# Twf1 Twinfilin-1, Mus musculus [Q91YR1] (entries 1 to 217 of 435)

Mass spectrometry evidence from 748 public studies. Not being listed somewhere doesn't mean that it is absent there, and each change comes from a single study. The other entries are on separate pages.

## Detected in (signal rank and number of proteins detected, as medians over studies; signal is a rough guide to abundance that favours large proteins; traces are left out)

- liver sinusoidal endothelial cells [no. 410 of 6500 (1 study)]
- iKras PDAC cells [no. 380 of 5100 (1 study)]
- calvarial osteoblasts [no. 370 of 4800 (1 study)]
- paw skin [no. 500 of 6900 (2 studies, 470 to 540)]
- tenocytes [no. 500 of 6200 (1 study)]
- cultured microglia [no. 580 of 7000 (1 study)]
- splenic red pulp macrophages [no. 560 of 6400 (1 study)]
- preosteoclasts [no. 520 of 5600 (1 study)]
- pancreatic cancer organoids [no. 520 of 5100 (1 study)]
- large intestine [no. 630 of 7300 (1 study)]
- small intestine [no. 580 of 6000 (2 studies, 400 to 750)]
- jejunum [no. 580 of 5400 (3 studies, 520 to 1000)]
- lung adenocarcinoma cells [no. 580 of 5500 (1 study)]
- peritoneal macrophages [no. 650 of 6800 (1 study)]
- pancreatic cancer cells [no. 680 of 7100 (1 study)]
- Hepa 1-6 cells [no. 630 of 6100 (2 studies, 520 to 740)]
- C2C12 myoblasts [no. 340 of 1700 (1 study)]
- nucleus pulposus [no. 540 of 4300 (1 study)]
- liver endothelial cells [no. 530 of 4100 (1 study)]
- glomeruli [no. 830 of 9700 (1 study)]
- Paneth cells [no. 570 of 4600 (1 study)]
- Paneth cells (Mus musculus with Salmonella enterica) [no. 590 of 4600 (1 study)]
- skin fibroblasts [no. 640 of 5400 (1 study)]
- AML12 cells [no. 560 of 4100 (3 studies, 420 to 580)]
- saliva [no. 460 of 2700 (1 study)]
- visceral adipose tissue [no. 710 of 6300 (2 studies, 660 to 760)]
- C2C12 cells [no. 700 of 6100 (2 studies, 510 to 890)]
- cortical cultures [no. 580 of 4200 (1 study)]
- cortical cultures (Mus musculus with Human alphaherpesvirus 1) [no. 580 of 4100 (1 study)]
- kidney glomerulus [no. 860 of 8800 (1 study)]
- pericytes [no. 650 of 5000 (1 study)]
- colonic mucus [no. 380 of 1500 (1 study)]
- lung tumor-derived cells [no. 420 of 1800 (1 study)]
- mesangial cells [no. 580 of 3500 (1 study)]
- podocytes [no. 740 of 5500 (2 studies, 720 to 750)]
- posterior presomitic mesoderm [no. 860 of 7400 (1 study)]
- subcutaneous adipose tissue [no. 810 of 6200 (2 studies, 800 to 820)]
- proximal colon [no. 800 of 5900 (1 study)]
- reprogrammed hepatocytes [no. 640 of 3800 (1 study)]
- distal colon [no. 810 of 6000 (1 study)]
- NCU10K cells [no. 640 of 3600 (1 study)]
- intestinal organoids [no. 720 of 4600 (3 studies, 430 to 730)]
- cortico-hippocampal neurons [no. 660 of 3800 (1 study)]
- thalamus [no. 1000 of 8800 (1 study)]
- dorsal root ganglion macrophages [no. 460 of 1900 (1 study)]
- cancer-associated fibroblasts [no. 800 of 5500 (1 study)]
- cecum [no. 700 of 4200 (1 study)]
- thoracic aorta [no. 960 of 7900 (1 study)]
- Hoxb8-derived macrophages [no. 780 of 5100 (2 studies, 610 to 950)]
- subcutaneous white adipose tissue [no. 860 of 6100 (3 studies, 760 to 1300)]
- somites [no. 970 of 7500 (1 study)]
- anterior presomitic mesoderm [no. 970 of 7500 (1 study)]
- intestinal epithelial cells [no. 960 of 7300 (1 study)]
- small cell lung cancer cells [no. 850 of 5700 (1 study)]
- CLU177 cells [no. 730 of 4100 (1 study)]
- small intestine epithelium [no. 740 of 4200 (2 studies, 640 to 840)]
- pluripotent stem cells [no. 960 of 7000 (1 study)]
- glomerular endothelial cells [no. 730 of 4000 (1 study)]
- NIH-3T3 cells [no. 780 of 4600 (8 studies, middle half 750 to 1000)]
- peripheral nerve [no. 630 of 2900 (1 study)]
- alveolar macrophages [no. 740 of 4000 (1 study)]
- gonadal adipose tissue [no. 940 of 6400 (1 study)]
- bone marrow-derived macrophages [no. 700 of 3600 (13 studies, middle half 570 to 920)]
- gastric epithelial cells [no. 780 of 4400 (1 study)]
- midbrain [no. 840 of 5100 (1 study)]
- type II pneumocytes [no. 480 of 1600 (1 study)]
- spinal cord macrophages [no. 1100 of 8400 (1 study)]
- embryo head [no. 1000 of 7400 (1 study)]
- B16 cells [no. 910 of 5600 (1 study)]
- embryonic fibroblasts [no. 850 of 4800 (26 studies, middle half 660 to 1100)]
- macrophages [no. 920 of 5500 (2 studies, 800 to 1000)]
- stomach [no. 1100 of 7700 (3 studies, 750 to 1200)]
- bone marrow [no. 1100 of 7600 (2 studies, 980 to 1200)]
- BV-2 cells [no. 970 of 6000 (5 studies, 870 to 1500)]
- B16-F10 cells [no. 1100 of 7400 (1 study)]
- embryonic cerebral cortex [no. 980 of 6200 (2 studies, 880 to 1100)]
- kidney [no. 900 of 5100 (26 studies, middle half 800 to 1200)]
- sublingual gland [no. 780 of 3900 (1 study)]
- astrocytes [no. 1000 of 6800 (2 studies, 910 to 1200)]
- colon secretory progenitor cells [no. 430 of 1100 (1 study)]
- bEnd.3 cells [no. 940 of 5300 (2 studies, 720 to 1200)]
- colon tuft cells [no. 370 of 830 (1 study)]
- pancreas [no. 1100 of 7000 (3 studies, 1100 to 1300)]
- striatum [no. 930 of 5100 (9 studies, middle half 860 to 1500)]
- microglia [no. 970 of 5600 (10 studies, middle half 800 to 1300)]
- peritoneal exudate cells [no. 900 of 4700 (1 study)]
- colon [no. 750 of 3300 (12 studies, middle half 640 to 860)]
- 3T3-L1 adipocytes [no. 710 of 3000 (1 study)]
- lymph node fibroblastic reticular cells [no. 690 of 2800 (1 study)]
- lung [no. 950 of 5000 (21 studies, middle half 740 to 1200)]
- gonadal white adipocytes [no. 1200 of 7600 (1 study)]
- spinal cord stem cell cultures [no. 940 of 4900 (1 study)]
- ileum [no. 840 of 3800 (2 studies, 800 to 870)]
- pancreatic islets [no. 1000 of 5700 (6 studies, 380 to 1200)]
- glomerulus [no. 880 of 4200 (5 studies, 580 to 1500)]
- colon crypt stem cells [no. 540 of 1600 (1 study)]
- fetal liver HSPCs [no. 840 of 3800 (1 study)]
- immortalized macrophages [no. 800 of 3400 (2 studies, 600 to 1000)]
- cortical thymic epithelial cells [no. 740 of 2900 (1 study)]
- hippocampal neurons [no. 1200 of 7300 (2 studies, 830 to 1500)]
- GT1-7 cells [no. 840 of 3700 (1 study)]
- kidney tubules [no. 1100 of 6100 (2 studies, 1000 to 1100)]
- immortalized bone marrow-derived macrophages [no. 920 of 4400 (5 studies, 440 to 3000)]
- E0771 cells [no. 1100 of 6000 (1 study)]
- cornea [no. 470 of 1100 (1 study)]
- MPC3 cells [no. 710 of 2500 (1 study)]
- fibroblasts [no. 1100 of 6400 (2 studies, 890 to 1400)]
- epididymal white adipose tissue [no. 980 of 4800 (5 studies, 530 to 1300)]
- LLC cells [no. 1000 of 5500 (1 study)]
- spinal cord neural stem cells [no. 1000 of 5400 (1 study)]
- spermatocytes [no. 1200 of 7000 (1 study)]
- spermatogonia [no. 1100 of 5900 (2 studies, 740 to 1500)]
- pancreatic epithelial cells [no. 1100 of 5400 (1 study)]
- dentate gyrus [no. 890 of 3800 (2 studies, 650 to 1100)]
- neuroblastoma tumor [no. 1300 of 8200 (2 studies, 1200 to 1400)]
- brain endothelial cells [no. 950 of 4300 (5 studies, 690 to 1200)]
- hepatocellular carcinoma tumor [no. 490 of 1100 (1 study)]
- nucleus accumbens [no. 1100 of 5400 (1 study)]
- hippocampal slice culture [no. 620 of 1800 (1 study)]
- colon absorptive progenitor cells [no. 600 of 1600 (1 study)]
- neocortex [no. 1100 of 5100 (1 study)]
- forebrain excitatory neurons [no. 1000 of 4700 (1 study)]
- neural retina [no. 1200 of 6200 (2 studies, 900 to 1500)]
- TtT/GF cells [no. 670 of 2000 (1 study)]
- oocytes [no. 910 of 3600 (4 studies, 400 to 990)]
- aorta [no. 910 of 3600 (5 studies, 830 to 1200)]
- hippocampus [no. 1000 of 4200 (44 studies, middle half 790 to 1300)]
- kidney medullary cells [no. 1000 of 4200 (1 study)]
- J774A.1 cells [no. 1200 of 5900 (1 study)]
- cochlea [no. 550 of 1300 (1 study)]
- abscess interface (Mus musculus with Staphylococcus aureus) [no. 720 of 2200 (1 study)]
- colon enterocytes [no. 600 of 1500 (1 study)]
- muscle stem cells [no. 1200 of 5900 (2 studies)]
- adipose tissue [no. 1300 of 6500 (1 study)]
- Neuro-2a cells [no. 1100 of 5200 (4 studies, 790 to 1700)]
- mIMCD-3 cells [no. 1100 of 5100 (2 studies, 1000 to 1200)]
- neural stem cells [no. 940 of 3600 (4 studies, 650 to 1800)]
- sciatic nerve [no. 1200 of 5500 (6 studies, 770 to 1400)]
- thymus [no. 1400 of 7800 (3 studies, 1300 to 1500)]
- MutuDC cells [no. 1300 of 6400 (1 study)]
- embryonic stem cells [no. 1100 of 5000 (25 studies, middle half 940 to 1500)]
- olfactory bulb [no. 970 of 3600 (3 studies, 530 to 1400)]
- alveolar type 2 cells [no. 990 of 3700 (1 study)]
- frontal cortex [no. 1200 of 5400 (2 studies, 860 to 1500)]
- intestine [no. 1300 of 6000 (4 studies, 780 to 2100)]
- CT26 cells [no. 750 of 2100 (1 study)]
- granulosa cells [no. 920 of 3200 (1 study)]
- submandibular gland [no. 1000 of 3900 (1 study)]
- peritoneal mast cells [no. 1100 of 4700 (1 study)]
- RIL-175 cells [no. 730 of 1900 (1 study)]
- primary neurons [no. 1600 of 9200 (1 study)]
- MH22a cells [no. 1300 of 6300 (1 study)]
- bone marrow-derived dendritic cells [no. 960 of 3200 (1 study)]
- lung fibroblasts [no. 1400 of 7100 (1 study)]
- LM3 cells [no. 1300 of 5800 (1 study)]
- cortical GFP-negative cells [no. 1100 of 3900 (2 studies, 780 to 1400)]
- cortical astrocytes [no. 1100 of 3900 (2 studies, 280 to 1800)]
- neural progenitor cells [no. 830 of 2400 (3 studies, 410 to 1800)]
- forepaw [no. 1000 of 3500 (1 study)]
- motor cortex [no. 800 of 2100 (1 study)]
- kidney abscess (Mus musculus with Staphylococcus aureus) [no. 800 of 2100 (1 study)]
- lens fiber cells [no. 850 of 2300 (1 study)]
- liver [no. 1200 of 4800 (86 studies, middle half 1000 to 1500)]
- late 2-cell embryo [no. 1300 of 5200 (2 studies, 1000 to 1600)]
- brainstem [no. 1300 of 5000 (2 studies, 1100 to 1500)]
- muscle [no. 1100 of 3500 (1 study)]
- corpus callosum [no. 1300 of 5100 (2 studies, 910 to 1700)]
- tendon [no. 980 of 3000 (2 studies, 820 to 1100)]
- blood progenitor cells [no. 1700 of 8300 (1 study)]
- brain [no. 1200 of 4400 (45 studies, middle half 1000 to 1400)]
- CGR8 cells [no. 1400 of 6000 (1 study)]
- lung tumor [no. 1300 of 5000 (2 studies, 1200 to 1400)]
- lens [no. 1000 of 3100 (2 studies, 960 to 1100)]
- late 1-cell embryo [no. 1400 of 5200 (2 studies, 1200 to 1500)]
- mammary tumor cells [no. 990 of 2800 (2 studies, 750 to 1200)]
- cerebral cortex [no. 1300 of 4800 (14 studies, middle half 970 to 1400)]
- embryo [no. 1400 of 5400 (2 studies, 1300 to 1500)]
- hepatoma cells [no. 1800 of 8600 (1 study)]
- head [no. 1400 of 5800 (1 study)]
- intestinal crypts [no. 1200 of 3800 (2 studies, 540 to 1800)]
- colon epithelium (Mus musculus with Citrobacter rodentium) [no. 1500 of 6300 (1 study)]
- hypothalamus [no. 1500 of 6000 (7 studies, 720 to 1900)]
- prefrontal cortex [no. 1400 of 5600 (4 studies, 1000 to 1600)]
- cardiac outflow tract [no. 1500 of 6200 (1 study)]
- back skin [no. 1200 of 3600 (1 study)]
- bone marrow-derived macrophages (Mus musculus with Mycobacterium avium) [no. 900 of 2100 (1 study)]
- retina [no. 1200 of 3800 (12 studies, middle half 1000 to 1400)]
- hepatocytes [no. 1600 of 6600 (3 studies, 1500 to 2200)]
- colon epithelial cells [no. 1300 of 4700 (5 studies, 840 to 1700)]
- middle cerebral artery [no. 640 of 1100 (1 study)]
- dorsal root ganglion [no. 1700 of 7900 (3 studies, 1700 to 2000)]
- kidney (Mus musculus with Mouse kidney parvovirus) [no. 900 of 2100 (1 study)]
- spleen [no. 1600 of 6300 (12 studies, middle half 1100 to 1900)]
- liver-recruited macrophages [no. 1300 of 4600 (1 study)]
- ovary [no. 1600 of 6900 (2 studies, 1100 to 2200)]
- forebrain [no. 1400 of 4700 (2 studies, 870 to 1800)]
- prostate [no. 1100 of 3100 (2 studies, 960 to 1200)]
- MII oocytes [no. 1400 of 5200 (3 studies, 1400 to 1600)]
- morula [no. 1300 of 4300 (2 studies, 1100 to 1600)]
- MEF cells [no. 1400 of 5100 (1 study)]
- Pfa1 embryonic fibroblasts [no. 880 of 1900 (1 study)]
- primary myoblasts [no. 1400 of 5000 (2 studies, 1100 to 1800)]
- blastocyst [no. 1300 of 4300 (4 studies, 620 to 1700)]
- oocytes and preimplantation embryos [no. 1100 of 2600 (1 study)]
- cerebellum [no. 1300 of 3600 (11 studies, middle half 1000 to 1500)]
- kidney cortex [no. 880 of 1700 (2 studies, 630 to 1100)]
- cortical neurons [no. 1500 of 5200 (8 studies, middle half 1400 to 1700)]
- RAW264.7 cells [no. 1500 of 5100 (4 studies, 810 to 2000)]
- sperm [no. 1500 of 4600 (2 studies, 1100 to 1800)]
- small mesenteric artery [no. 710 of 1100 (1 study)]
- skin [no. 1100 of 2600 (4 studies, 700 to 1500)]
- 8-cell embryo [no. 1400 of 3900 (2 studies, 1100 to 1700)]
- C2C12 myotubes [no. 1300 of 3700 (4 studies, 800 to 2400)]
- osteoclasts [no. 1300 of 3400 (1 study)]
- mini-oocytes [no. 1700 of 6000 (1 study)]
- MIN6 cells [no. 1700 of 5600 (2 studies, 1400 to 2000)]
- spinal cord [no. 1300 of 3400 (4 studies, 1100 to 1500)]